== GRXS7, Monothiol glutaredoxin-S7, chloroplastic in Oryza sativa ==

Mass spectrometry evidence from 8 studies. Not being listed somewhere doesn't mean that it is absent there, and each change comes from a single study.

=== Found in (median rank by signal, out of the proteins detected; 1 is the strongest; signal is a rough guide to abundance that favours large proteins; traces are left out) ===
- leaf [no. 980 of 5200 (6 studies, 180 to 5300)]
- leaf (Oryza sativa with Magnaporthe oryzae) [no. 1200 of 2300 (1 study)]
- seedling [no. 1900 of 4200 (1 study)]
- shoot (Oryza sativa with Rhizoctonia solani) [no. 2400 of 4300 (1 study)]
- shoot [no. 2600 of 4300 (1 study)]